# ITGB1BP1 Integrin beta-1-binding protein 1, Homo sapiens [O14713]

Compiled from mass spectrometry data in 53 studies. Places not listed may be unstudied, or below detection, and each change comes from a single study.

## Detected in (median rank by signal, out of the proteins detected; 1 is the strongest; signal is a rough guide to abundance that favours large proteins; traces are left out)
soleus muscle | rank 2000 of 5800 (1 study)
germinal vesicle oocytes | rank 2600 of 6000 (1 study)
AML cells | rank 2600 of 6000 (1 study)
blood platelets | rank 2300 of 4100 (1 study)
2-cell embryo | rank 2900 of 6100 (1 study)
IMR-90 cells | rank 3600 of 8500 (1 study)
LS180 cells | rank 4400 of 11000 (1 study)
A549 cells | rank 4100 of 8600 (2 studies, 2400 to 5800)
lymphoma cell lines | rank 4500 of 9100 (1 study)
iPSC-derived macrophages | rank 4700 of 9100 (1 study)
mesenchymal stem cells | rank 4300 of 7500 (1 study)
KG-1a cells | rank 3900 of 6000 (1 study)
SK-N-BE(2) cells | rank 4500 of 7600 (1 study)
Merkel cell carcinoma xenograft tumor (Homo sapiens with Mus musculus) | rank 5400 of 11000 (1 study)
peripheral blood mononuclear cells | rank 4300 of 6600 (1 study)
Ewing sarcoma cells | rank 4500 of 7300 (1 study)
CD34+ hematopoietic stem/progenitor cells | rank 4500 of 7000 (1 study)
glioblastoma cells | rank 4600 of 7200 (1 study)
BE(2)-C cells | rank 4700 of 7400 (1 study)
SW480 cells | rank 4600 of 6900 (1 study)
THP-1 cells | rank 4700 of 7100 (1 study)
PANC-1 cells | rank 5200 of 8600 (1 study)
MV4-11 cells | rank 4800 of 7400 (1 study)
OVCAR-8 cells | rank 4600 of 6600 (1 study)
mobilized peripheral blood CD34+ cells | rank 5200 of 8300 (1 study)
embryoid bodies | rank 5500 of 8900 (1 study)
SH-SY5Y cells | rank 5100 of 7500 (1 study)
MM.1S cells | rank 5200 of 7600 (2 studies, 4700 to 5700)
MIA PaCa-2 cells | rank 5500 of 8600 (1 study)
embryonic stem cells | rank 5700 of 8900 (1 study)
SW1463 cells | rank 6000 of 8600 (1 study)
foreskin fibroblasts | rank 6300 of 9000 (1 study)
HEK293 cells | rank 7500 of 11000 (1 study)
1321N1 cells | rank 7500 of 11000 (1 study)

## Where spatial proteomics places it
cytosol, including cytoskeleton | HCC827 cells, NCI-H322 cells
cytosol | SGBS adipocytes

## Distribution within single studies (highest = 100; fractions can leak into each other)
COG-LL-394h cells 100, TALL-104 cells 91, PEER cells 90, MHH-CALL-4 cells 77, down to LC4-1 cells 32

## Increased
human Calu-3 cells; SARS-CoV-2 infection (24 h) vs mock: 1.4× (n=3)
10-week cortical organoids differentiated from human induced pluripotent stem cells vs human induced pluripotent stem cells (UCLiOO017-A-1 line); cortical organoids (IDMA medium) vs undifferentiated iPSCs: quantified only in IDMA organoid (n=3)
human HFFF-TERT fibroblasts; MG132 (from 2 h after infection) vs no MG132, in vaccinia virus infection at 12 h: 1.5× (n=3)
H9 human embryonic stem cells differentiating into induced neurons by NGN2 induction; day 2 vs day 0 of neuronal differentiation: 2.2× (n=2)
H9 human embryonic stem cells differentiating into induced neurons by NGN2 induction; day 4 vs day 0 of neuronal differentiation: 2.7× (n=2)
H9 human embryonic stem cells differentiating into induced neurons by NGN2 induction; day 6 vs day 0 of neuronal differentiation: 2.8× (n=2)
H9 human embryonic stem cells differentiating into induced neurons by NGN2 induction; day 8 vs day 0 of neuronal differentiation: 2.2× (n=2); this study has 2 more such comparisons
human Ff-I01 iPSCs differentiated into hepatocyte-like cells in 2D culture; day 13 of differentiation vs day 0 iPSCs: 2× (n=3)
human Ff-I01 iPSCs differentiated into hepatocyte-like cells in 2D culture; day 17 of differentiation vs day 0 iPSCs: 2.1× (n=2)
human JMSU1 bladder cancer cells; erdafitinib-resistant vs parental: 1.9× (n=3)
human MOLM-14 acute myeloid leukemia cells; 100 nM crenolanib vs DMSO control: 1.5× (n=3)
human MOLM-14 acute myeloid leukemia cells; crenolanib plus HPI-1 combination vs DMSO control: 1.4× (n=3)
human SH-SY5Y neuroblastoma cells; differentiated vs undifferentiated, wild type: quantified only in Diff WT (n=3)
tissue-engineered human veins; reconditioning with whole blood vs decellularized: 1.7× (n=15)

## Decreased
extracellular vesicles isolated from human amniotic fluid; term vs second trimester gestation: 2× (n=6)
surgically resected breast tissue from patients with triple-negative breast cancer; triple-negative breast tumor vs matched adjacent non-tumor tissue: 1.9× (n=9)
human induced pluripotent stem cells 201B7 vs human dermal fibroblasts HDF1388 in culture; iPSC 201B7 vs parental dermal fibroblasts: quantified only in Fibroblasts (n=3)
small extracellular vesicles from the supernatant of human iPSC-derived astrocytes; JC polyomavirus infection (day 21) vs mock infection: 1.9× (n=4)
small extracellular vesicles from the supernatant of human iPSC-derived astrocytes; TNFα and IL-1β stimulation (14 days) vs unstimulated: 1.6× (n=5)
human MCF7 breast cancer cells; STARD7 shRNA knockdown vs control shRNA: 1.7× (n=3)
human PaTu-8902 pancreatic cancer cells; 5 uM brequinar (7 days) vs DMSO: 1.5× (n=3)
human ReNcell neural stem cells differentiated into neurons; day 3 vs day 0 of neuronal induction, 2D culture: 1.9× (n=2)
human ReNcell neural stem cells differentiated into neurons; day 8 vs day 0 of neuronal induction, 2D culture: 1.6× (n=2)
human ReNcell neural stem cells differentiated into neurons; day 18 vs day 0 of neuronal induction, 2D culture: 1.6× (n=2)
human SW1222 colorectal cancer cells; hypoxia vs normoxia, both at pH 7.4: 1.7× (n=3)
human SW1222 colorectal cancer cells; acidic pH 6.4 vs pH 7.4, both in hypoxia: 1.7× (n=3)
human SW620 colorectal adenocarcinoma cells vs human SW480 colorectal adenocarcinoma cells; SW620 vs SW480 cells: 1.5× (n=3)

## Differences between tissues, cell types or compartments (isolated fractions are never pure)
extracellular vesicles from conditioned medium of human Jurkat cells; 100,000 g pellet vs 10,000 g pellet: 3.2× higher (n=3)

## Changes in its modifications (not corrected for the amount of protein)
S11 phosphorylation (O14713): human OVCAR5 ovarian cancer cells; cisplatin for 24 h vs untreated, V5-CT45 cells: 3× higher (n=4)
S14 and/or S16 and/or S20 phosphorylation (O14713): human PANC-1 pancreatic carcinoma cells; vvDD-IL2 vaccinia virus infection vs mock: 1.6× lower (n=4)
S25 phosphorylation (O14713): human BT-474 cells; 10% serum (10 min) vs untreated: 4.6× lower (n=4)
S25 phosphorylation (O14713): human cardiac myocytes (HCM) in culture; 10% serum (10 min) vs untreated: 13× lower (n=4)
S25 phosphorylation (O14713): human HaCaT cells; 10% serum (10 min) vs untreated: 10× lower (n=4)
S28 phosphorylation (O14713): human ML-1 cells; 10% serum (10 min) vs untreated: 2.4× higher (n=4)
S29 phosphorylation (O14713): human cardiac myocytes (HCM) in culture; 10% serum (10 min) vs untreated: 6.3× higher (n=4)
S34 phosphorylation (O14713): human BT-474 cells; 10% serum (10 min) vs untreated: 1.5× lower (n=4)
S34 phosphorylation (O14713): human cardiac myocytes (HCM) in culture; 10% serum (10 min) vs untreated: 2× lower (n=4)
S34 phosphorylation (O14713): human HepG2 cells; 10% serum (10 min) vs untreated: 2.8× lower (n=4)
S41 phosphorylation (O14713): washed blood platelets from healthy adult volunteers; CRP-XL (10 µg/ml, 5 min) vs resting: 1.3× higher (n=5)
S41 phosphorylation (O14713): human MIA PaCa-2 cells; 10% serum (10 min) vs untreated: 1.5× higher (n=4)
S41 phosphorylation (O14713): human PANC-1 pancreatic carcinoma cells; vvDD-IL2 vaccinia virus infection vs mock: 1.5× lower (n=4)
S41 phosphorylation (O14713): human RPE1 epithelial cells; DYRK1B-SFB overexpression (doxycycline, 36 h) vs DYRK1B control line: 1.7× higher (n=2)
S46 phosphorylation (O14713): human OVCAR5 ovarian cancer cells; cisplatin for 24 h vs untreated, V5 control cells: 1.9× higher (n=4)